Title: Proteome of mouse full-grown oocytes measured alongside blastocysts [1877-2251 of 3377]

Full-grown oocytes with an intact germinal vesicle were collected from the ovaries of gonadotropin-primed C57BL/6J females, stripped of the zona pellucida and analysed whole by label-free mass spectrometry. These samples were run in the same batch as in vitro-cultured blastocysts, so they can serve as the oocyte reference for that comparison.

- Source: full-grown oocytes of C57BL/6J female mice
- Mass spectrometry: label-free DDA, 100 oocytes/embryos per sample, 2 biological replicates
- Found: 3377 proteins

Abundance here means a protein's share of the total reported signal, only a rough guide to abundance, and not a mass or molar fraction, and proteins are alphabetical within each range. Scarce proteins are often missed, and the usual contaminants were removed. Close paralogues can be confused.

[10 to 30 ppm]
- Iron-sulfur clusters transporter ABCB7, mitochondrial (Abcb7)
- sn-1-specific diacylglycerol lipase ABHD11 (Abhd11)
- Phosphatidylserine lipase ABHD16A (Abhd16a)
- Monoacylglycerol lipase ABHD6 (Abhd6)
- Acyl-CoA dehydrogenase family member 11 (Acad11)
- Actin-related protein 10 (Actr10)
- Alpha-adducin (Add1)
- Protein argonaute-2 (Ago2)
- Activator of 90 kDa heat shock protein ATPase homolog 2 (Ahsa2)
- Axin interactor, dorsalization-associated protein (Aida)
- RAC-gamma serine/threonine-protein kinase (Akt3)
- Alpha-1,3/1,6-mannosyltransferase ALG2 (Alg2)
- Protein angel homolog 1 (Angel1)
- Ankyrin repeat domain-containing protein 17 (Ankrd17)
- Annexin A5 (Anxa5)
- Apolipoprotein E (Apoe)
- Rho GTPase-activating protein 17 (Arhgap17)
- Rho GTPase-activating protein 28 (Arhgap28)
- ADP-ribosylation factor-like protein 8A (Arl8a)
- Sarcoplasmic/endoplasmic reticulum calcium ATPase regulator ARLN (Arln)
- Armadillo repeat-containing protein 8 (Armc8)
- Arrestin domain-containing protein 1 (Arrdc1)
- Aspartyl/asparaginyl beta-hydroxylase (Asph)
- Atlastin-2 (Atl2)
- Phospholipid-transporting ATPase 11C (Atp11c)
- Endoplasmic reticulum transmembrane helix translocase (Atp13a1)
- Attractin (Atrn)
- Brain acid soluble protein 1 (Basp1)
- Pre-mRNA-splicing factor SPF27 (Bcas2)
- Bcl-2-like protein 10 (Bcl2l10)
- BET1 homolog (Bet1)
- Protein bicaudal D homolog 2 (Bicd2)
- Biliverdin reductase A (Blvra)
- Lys-63-specific deubiquitinase BRCC36 (Brcc3)
- BSD domain-containing protein 1 (Bsdc1)
- B box and SPRY domain-containing protein (Bspry)
- Multifunctional protein CAD (Cad)
- Calmodulin-regulated spectrin-associated protein 1 (Camsap1)
- Macrophage-capping protein (Capg)
- Histone-arginine methyltransferase CARM1 (Carm1)
- Coiled-coil and C2 domain-containing protein 1A (Cc2d1a)
- Coiled-coil domain-containing protein 136 (Ccdc136)
- Cyclin-O (Ccno)
- Cadherin-2 (Cdh2)
- Cerebellar degeneration-related protein 2 (Cdr2)
- Rab proteins geranylgeranyltransferase component A 1 (Chm)
- Calcineurin B homologous protein 1 (Chp1)
- Anamorsin (Ciapin1)
- Claudin-4 (Cldn4)
- CAP-Gly domain-containing linker protein 1 (Clip1)
- ATP-dependent Clp protease proteolytic subunit, mitochondrial (Clpp)
- Clustered mitochondria protein homolog (Cluh)
- UMP-CMP kinase 2, mitochondrial (Cmpk2)
- Protein canopy homolog 2 (Cnpy2)
- Conserved oligomeric Golgi complex subunit 4 (Cog4)
- Conserved oligomeric Golgi complex subunit 6 (Cog6)
- Ubiquinone biosynthesis protein COQ9, mitochondrial (Coq9)
- Coactosin-like protein (Cotl1)
- Cleavage and polyadenylation specificity factor subunit 1 (Cpsf1)
- Complement component receptor 1-like protein (Cr1l)
- Protein cereblon (Crbn)
- Crk-like protein (Crkl)
- Cytokine receptor-like factor 3 (Crlf3)
- Quinone oxidoreductase (Cryz)
- Coxsackievirus and adenovirus receptor homolog (Cxadr)
- Dysbindin domain-containing protein 1 (Dbndd1)
- DDB1- and CUL4-associated factor 1 (Dcaf1)
- Serine/threonine-protein kinase DCLK2 (Dclk2)
- ATP-dependent RNA helicase DDX42 (Ddx42)
- Dehydrogenase/reductase SDR family member 13 (Dhrs13)
- Diablo IAP-binding mitochondrial protein (Diablo)
- Endoribonuclease Dicer (Dicer1)
- DNA (cytosine-5)-methyltransferase 3A (Dnmt3a)
- Protein DOP1A (Dop1a)
- Dolichol-phosphate mannosyltransferase subunit 1 (Dpm1)
- Protein dpy-30 homolog (Dpy30)
- D-aminoacyl-tRNA deacylase 2 (Dtd2)
- Eukaryotic translation initiation factor 1 (Eif1)
- Eukaryotic translation initiation factor 2D (Eif2d)
- Eukaryotic translation initiation factor 4 gamma 3 (Eif4g3)
- Elongator complex protein 1 (Elp1)
- Ectopic P granules protein 5 homolog (Epg5)
- Bifunctional epoxide hydrolase 2 (Ephx2)
- Endoplasmic reticulum-Golgi intermediate compartment protein 3 (Ergic3)
- Glutamate-rich protein 5 (Erich5)
- Endoplasmic reticulum metallopeptidase 1 (Ermp1)
- ERO1-like protein alpha (Ero1a)
- RNA-binding protein EWS (Ewsr1)
- Exosome complex component RRP43 (Exosc8)
- FAS-associated factor 2 (Faf2)
- Protein FAM221A (Fam221a)
- Protein FAM234A (Fam234a)
- Adrenodoxin, mitochondrial (Fdx1)
- Polyphosphoinositide phosphatase (Fig4)
- Protein farnesyltransferase/geranylgeranyltransferase type-1 subunit alpha (Fnta)
- Protein farnesyltransferase subunit beta (Fntb)
- RNA-binding protein FUS (Fus)
- H/ACA ribonucleoprotein complex subunit 1 (Gar1)
- Glutaryl-CoA dehydrogenase, mitochondrial (Gcdh)
- ADP-ribosylation factor-binding protein GGA2 (Gga2)
- G kinase-anchoring protein 1 (Gkap1)
- Golgi apparatus protein 1 (Glg1)
- Glycosylated lysosomal membrane protein (Glmp)
- Glycolipid transfer protein (Gltp)
- Mannose-1-phosphate guanylyltransferase catalytic subunit beta (Gmppb)
- Guanine nucleotide-binding protein subunit alpha-13 (Gna13)
- Guanine nucleotide-binding protein-like 1 (Gnl1)
- Dihydroxyacetone phosphate acyltransferase (Gnpat)
- Golgi SNAP receptor complex member 2 (Gosr2)
- Glycerophosphocholine phosphodiesterase GPCPD1 (Gpcpd1)
- Glutathione peroxidase 6 (Gpx6)
- Growth factor receptor-bound protein 2 (Grb2)
- Protein C10 (Grcc10)
- G-rich sequence factor 1 (Grsf1)
- Glutathione synthetase (Gss)
- Glutathione S-transferase A1 (Gsta1/Gsta2)
- Transcription initiation factor IIB (Gtf2b)
- Histone H1.8 (H1.8)
- Histone H2B type 1-A (H2bc1)
- Histone H3.1 (H3c1)
- Very-long-chain (3R)-3-hydroxyacyl-CoA dehydratase 3 (Hacd3)
- HAUS augmin-like complex subunit 3 (Haus3)
- HAUS augmin-like complex subunit 5 (Haus5)
- 5'-deoxynucleotidase HDDC2 (Hddc2)
- Haloacid dehalogenase-like hydrolase domain-containing protein 2 (Hdhd2)
- Haloacid dehalogenase-like hydrolase domain-containing 5 (Hdhd5)
- HEAT repeat-containing protein 6 (Heatr6)
- Probable E3 ubiquitin-protein ligase HERC4 (Herc4)
- Protein HID1 (Hid1)
- HIG1 domain family member 1A, mitochondrial (Higd1a)
- Adenosine 5'-monophosphoramidase HINT2 (Hint2)
- Adenosine 5'-monophosphoramidase HINT3 (Hint3)
- High mobility group protein HMG-I/HMG-Y (Hmga1)
- High mobility group protein HMGI-C (Hmga2)
- Hydroxymethylglutaryl-CoA lyase, mitochondrial (Hmgcl)
- Hydroxymethylglutaryl-CoA synthase, cytoplasmic (Hmgcs1)
- Heterogeneous nuclear ribonucleoprotein A0 (Hnrnpa0)
- Heterogeneous nuclear ribonucleoprotein D-like (Hnrnpdl)
- Immunoglobulin superfamily member 8 (Igsf8)
- Interleukin enhancer-binding factor 3 (Ilf3)
- Inositol monophosphatase 1 (Impa1)
- Isochorismatase domain-containing protein 1 (Isoc1)
- Integrin beta-5 (Itgb5)
- Protein jagged-1 (Jag1)
- KH homology domain-containing protein 1B (Khdc1b)
- Chromosome-associated kinesin KIF4 (Kif4)
- Kynurenine--oxoglutarate transaminase 3 (Kyat3)
- Leucine-rich repeat and calponin homology domain-containing protein 4 (Lrch4)
- Cell growth-regulating nucleolar protein (Lyar)
- Cation-dependent mannose-6-phosphate receptor (M6pr)
- E3 ubiquitin-protein transferase MAEA (Maea)
- Mitogen-activated protein kinase kinase kinase kinase 4 (Map4k4)
- Mitogen-activated protein kinase 8 (Mapk8)
- Target of rapamycin complex 2 subunit MAPKAP1 (Mapkap1)
- MARCKS-related protein (Marcksl1)
- Meiosis regulator and mRNA stability factor 1 (Marf1)
- Mitochondrial antiviral-signaling protein (Mavs)
- Malonyl-CoA-acyl carrier protein transacylase, mitochondrial (Mcat)
- Methylmalonyl-CoA epimerase, mitochondrial (Mcee)
- Mediator of DNA damage checkpoint protein 1 (Mdc1)
- Alpha-1,3-mannosyl-glycoprotein 4-beta-N-acetylglucosaminyltransferase A (Mgat4a)
- Transport and Golgi organization protein 1 homolog (Mia3)
- MOB kinase activator 1A (Mob1a/Mob1b)
- Protein MON2 homolog (Mon2)
- Motile sperm domain-containing protein 2 (Mospd2)
- Methylthioribose-1-phosphate isomerase (Mri1)
- Small ribosomal subunit protein mS22 (Mrps22)
- Ribosome-recycling factor, mitochondrial (Mrrf)
- Metastasis-associated protein MTA3 (Mta3)
- N-alpha-acetyltransferase 38, NatC auxiliary subunit (Naa38)
- Gamma-soluble NSF attachment protein (Napg)
- Condensin complex subunit 2 (Ncaph)
- NADH dehydrogenase [ubiquinone] 1 alpha subcomplex subunit 11 (Ndufa11)
- NADH dehydrogenase [ubiquinone] 1 alpha subcomplex subunit 2 (Ndufa2)
- NADH dehydrogenase [ubiquinone] 1 alpha subcomplex subunit 5 (Ndufa5)
- NADH dehydrogenase [ubiquinone] 1 beta subcomplex subunit 1 (Ndufb1)
- NADH dehydrogenase [ubiquinone] 1 beta subcomplex subunit 3 (Ndufb3)
- NADH dehydrogenase [ubiquinone] 1 beta subcomplex subunit 7 (Ndufb7)
- NADH dehydrogenase [ubiquinone] 1 subunit C2 (Ndufc2)
- NADH dehydrogenase [ubiquinone] iron-sulfur protein 5 (Ndufs5)
- NADH dehydrogenase [ubiquinone] iron-sulfur protein 7, mitochondrial (Ndufs7)
- NADH dehydrogenase [ubiquinone] iron-sulfur protein 8, mitochondrial (Ndufs8)
- Sialidase-3 (Neu3)
- Ninein (Nin)
- NmrA-like family domain-containing protein 1 (Nmral1)
- Nucleolar and coiled-body phosphoprotein 1 (Nolc1)
- Nucleolar protein 56 (Nop56)
- Neurogenic locus notch homolog protein 2 (Notch2)
- Atrial natriuretic peptide receptor 2 (Npr2)
- Cancer-related nucleoside-triphosphatase homolog (Ntpcr)
- NudC domain-containing protein 2 (Nudcd2)
- Uridine diphosphate glucose pyrophosphatase NUDT14 (Nudt14)
- ADP-ribose pyrophosphatase, mitochondrial (Nudt9)
- Nucleoporin Nup37 (Nup37)
- Nucleoporin Nup43 (Nup43)
- Nucleoporin p58/p45 (Nup58)
- Nuclear pore complex protein Nup85 (Nup85)
- Oogenesin-2 (Oog2)
- Oogenesin-3 (Oog3)
- Deubiquitinase OTUD6B (Otud6b)
- Ubiquitin thioesterase otulin (Otulin)
- Polyadenylate-binding protein-interacting protein 2 (Paip2)
- PEST proteolytic signal-containing nuclear protein (Pcnp)
- 28 kDa heat- and acid-stable phosphoprotein (Pdap1)
- Programmed cell death protein 10 (Pdcd10)
- Programmed cell death protein 2-like (Pdcd2l)
- Programmed cell death protein 4 (Pdcd4)
- PDZ and LIM domain protein 7 (Pdlim7)
- Pyruvate dehydrogenase phosphatase regulatory subunit, mitochondrial (Pdpr)
- Protein pelota homolog (Pelo)
- Proline-, glutamic acid- and leucine-rich protein 1 (Pelp1)
- Xaa-Pro dipeptidase (Pepd)
- Peroxisomal ATPase PEX6 (Pex6)
- PHD finger-like domain-containing protein 5A (Phf5a)
- Phosphatidylinositol 4,5-bisphosphate 3-kinase catalytic subunit beta isoform (Pik3cb)
- 1-phosphatidylinositol 3-phosphate 5-kinase (Pikfyve)
- Type 1 phosphatidylinositol 4,5-bisphosphate 4-phosphatase (Pip4p1)
- Phospholipase D1 (Pld1)
- Phospholipid phosphatase 3 (Plpp3)
- Mitochondrial-processing peptidase subunit alpha (Pmpca)
- DNA polymerase alpha subunit B (Pola2)
- DNA polymerase delta catalytic subunit (Pold1)
- DNA polymerase delta subunit 2 (Pold2)
- DNA polymerase delta subunit 3 (Pold3)
- DNA polymerase epsilon subunit 3 (Pole3)
- DNA polymerase epsilon subunit 4 (Pole4)
- DNA-directed RNA polymerases I, II, and III subunit RPABC1 (Polr2e)
- Inositol hexakisphosphate and diphosphoinositol-pentakisphosphate kinase 2 (Ppip5k2)
- Serine/threonine-protein phosphatase PP1-beta catalytic subunit (Ppp1cb)
- Protein phosphatase 1 regulatory subunit 12A (Ppp1r12a)
- Protein phosphatase inhibitor 2 (Ppp1r2)
- Neurabin-2 (Ppp1r9b)
- Serine/threonine-protein phosphatase 6 catalytic subunit (Ppp6c)
- DNA primase large subunit (Prim2)
- 5'-AMP-activated protein kinase subunit gamma-1 (Prkag1)
- Serine/threonine-protein kinase D1 (Prkd1)
- Protein arginine N-methyltransferase 1 (Prmt1)
- Protein arginine N-methyltransferase 5 (Prmt5)
- Protein arginine N-methyltransferase 7 (Prmt7)
- U4/U6 small nuclear ribonucleoprotein Prp3 (Prpf3)
- Protein PRRC2A (Prrc2a)
- Peroxiredoxin-like 2A (Prxl2a)
- Phosphoserine phosphatase (Psph)
- Polypyrimidine tract-binding protein 1 (Ptbp1)
- Prostaglandin F2 receptor negative regulator (Ptgfrn)
- Prostaglandin reductase 2 (Ptgr2)
- Tyrosine-protein phosphatase non-receptor type 23 (Ptpn23)
- Tyrosine-protein phosphatase non-receptor type 6 (Ptpn6)
- Peptidyl-tRNA hydrolase 2, mitochondrial (Ptrh2)
- 6-pyruvoyl tetrahydrobiopterin synthase (Pts)
- Peroxisomal membrane protein 2 (Pxmp2)
- UPF0489 protein C5orf22 homolog (Q8BGC1)
- Ras-related protein Rap-1A (Rap1a)
- Probable arginine--tRNA ligase, mitochondrial (Rars2)
- RNA-binding protein with multiple splicing (Rbpms)
- Protein RER1 (Rer1)
- Reticulophagy regulator 2 (Retreg2)
- Oligoribonuclease, mitochondrial (Rexo2)
- Regulator of G-protein signaling 10 (Rgs10)
- N-acetylaspartylglutamate synthase A (Rimkla)
- Ribonuclease T2-B (Rnaset2b/Rnaset2a)
- E3 ubiquitin-protein ligase RNF170 (Rnf170)
- E3 ubiquitin-protein ligase Rnf220 (Rnf220)
- E3 ubiquitin-protein ligase RNF34 (Rnf34)
- mRNA cap guanine-N(7) methyltransferase (Rnmt)
- Rho-associated protein kinase 2 (Rock2)
- Large ribosomal subunit protein eL29 (Rpl29)
- Large ribosomal subunit protein eL34 (Rpl34)
- Large ribosomal subunit protein uL29 (Rpl35)
- Large ribosomal subunit protein eL33 (Rpl35a)
- Large ribosomal subunit protein eL43 (Rpl37a)
- Large ribosomal subunit protein eL38 (Rpl38)
- Small ribosomal subunit protein uS14 (Rps29)
- RWD domain-containing protein 1 (Rwdd1)
- Secretogranin-3 (Scg3)
- Secernin-2 (Scrn2)
- Syntenin-1 (Sdcbp)
- Selenoprotein F (Selenof)
- Sentrin-specific protease 8 (Senp8)
- Selenide, water dikinase 1 (Sephs1)
- Septin-6 (Septin6)
- Splicing factor 3A subunit 3 (Sf3a3)
- SH3 domain-binding glutamic acid-rich-like protein 2 (Sh3bgrl2)
- Endophilin-A2 (Sh3gl1)
- Serine hydroxymethyltransferase, mitochondrial (Shmt2)
- NAD-dependent protein deacetylase sirtuin-2 (Sirt2)
- Synaptic vesicular amine transporter (Slc18a2)
- Mitochondrial carnitine/acylcarnitine carrier protein (Slc25a20)
- Solute carrier family 26 member 6 (Slc26a6)
- Long-chain fatty acid transport protein 1 (Slc27a1)
- Y+L amino acid transporter 2 (Slc7a6)
- Mothers against decapentaplegic homolog 2 (Smad2)
- Stromal membrane-associated protein 1 (Smap1)
- Stromal membrane-associated protein 2 (Smap2)
- Synaptosomal-associated protein 29 (Snap29)
- U2 small nuclear ribonucleoprotein A' (Snrpa1)
- Small nuclear ribonucleoprotein E (Snrpe)
- Small nuclear ribonucleoprotein F (Snrpf)
- Small nuclear ribonucleoprotein G (Snrpg)
- NHP2-like protein 1 (Snu13)
- Sorting nexin-11 (Snx11)
- Sorting nexin-6 (Snx6)
- Spermatogenesis-associated serine-rich protein 2 (Spats2)
- Kinetochore protein Spc24 (Spc24)
- Signal peptidase complex subunit 2 (Spcs2)
- SPRY domain-containing protein 7 (Spryd7)
- Sequestosome-1 (Sqstm1)
- Signal recognition particle subunit SRP54 (Srp54)
- Serrate RNA effector molecule homolog (Srrt)
- Serine/arginine-rich splicing factor 1 (Srsf1)
- Serine/arginine-rich splicing factor 2 (Srsf2)
- Serine/arginine-rich splicing factor 5 (Srsf5)
- Translocon-associated protein subunit alpha (Ssr1)
- Signal transducing adapter molecule 2 (Stam2)
- Striatin-interacting protein 1 (Strip1)
- Striatin-3 (Strn3)
- Dolichyl-diphosphooligosaccharide--protein glycosyltransferase subunit STT3A (Stt3a)
- Syntaxin-18 (Stx18)
- Syntaxin-2 (Stx2)
- Syntaxin-7 (Stx7)
- Syntaxin-8 (Stx8)
- Small ubiquitin-related modifier 1 (Sumo1)
- Transcription elongation factor SPT6 (Supt6h)
- ATP-dependent RNA helicase SUPV3L1, mitochondrial (Supv3l1)
- Surfeit locus protein 1 (Surf1)
- Synergin gamma (Synrg)
- RISC-loading complex subunit TARBP2 (Tarbp2)
- FAST kinase domain-containing protein 4 (Tbrg4)
- Transcobalamin-2 (Tcn2)
- Tyrosyl-DNA phosphodiesterase 2 (Tdp2)
- Tudor domain-containing protein 5 (Tdrd5)
- Very-long-chain enoyl-CoA reductase (Tecr)
- Mitochondrial import inner membrane translocase subunit Tim8 A (Timm8a1)
- Transmembrane 7 superfamily member 3 (Tm7sf3)
- Transmembrane protein 106C (Tmem106c)
- Transmembrane protein 135 (Tmem135)
- Cell cycle control protein 50A (Tmem30a)
- Mechanosensitive cation channel TMEM63B (Tmem63b)
- 182 kDa tankyrase-1-binding protein (Tnks1bp1)
- Transportin-2 (Tnpo2)
- Tropomyosin alpha-1 chain (Tpm1)
- Trafficking protein particle complex subunit 5 (Trappc5)
- Trafficking protein particle complex subunit 6B (Trappc6b)
- CCA tRNA nucleotidyltransferase 1, mitochondrial (Trnt1)
- Tetraspanin-14 (Tspan14)
- Alpha-taxilin (Txlna)
- Splicing factor U2AF 35 kDa subunit (U2af1)
- Splicing factor U2AF 65 kDa subunit (U2af2)
- Ubiquitin-associated domain-containing protein 1 (Ubac1)
- Ubiquitin-conjugating enzyme E2 C (Ube2c)
- Ubiquitin-conjugating enzyme E2 E2 (Ube2e2/Ube2e3)
- Ubiquitin-conjugating enzyme E2 variant 1 (Ube2v1)
- Ubiquitin conjugation factor E4 A (Ube4a)
- Ubiquitin-like domain-containing CTD phosphatase 1 (Ublcp1)
- E3 ubiquitin-protein ligase UBR3 (Ubr3)
- Ufm1-specific protease 2 (Ufsp2)
- Ubiquinol-cytochrome c reductase complex assembly factor 1 (Uqcc1)
- Uroporphyrinogen decarboxylase (Urod)
- Vesicle transport protein USE1 (Use1)
- Ubiquitin carboxyl-terminal hydrolase 46 (Usp46/Usp12)
- UDP-glucuronic acid decarboxylase 1 (Uxs1)
- Vacuolar protein sorting-associated protein 4B (Vps4b)
- Vacuolar protein sorting-associated protein 52 homolog (Vps52)
- Vacuolar protein sorting-associated protein 53 homolog (Vps53)
- Vesicle transport through interaction with t-SNAREs homolog 1B (Vti1b)
- WASH complex subunit 2 (Washc2)
- WD repeat-containing protein 11 (Wdr11)
- WD repeat-containing protein 26 (Wdr26)
- Methylosome protein WDR77 (Wdr77)
- WAP four-disulfide core domain protein 3 (Wfdc3)
- Transcriptional coactivator YAP1 (Yap1)
- Protein archease (Zbtb8os)
- Zinc finger CCCH domain-containing protein 15 (Zc3h15)
- Zinc finger FYVE domain-containing protein 21 (Zfyve21)
- NFX1-type zinc finger-containing protein 1 (Znfx1)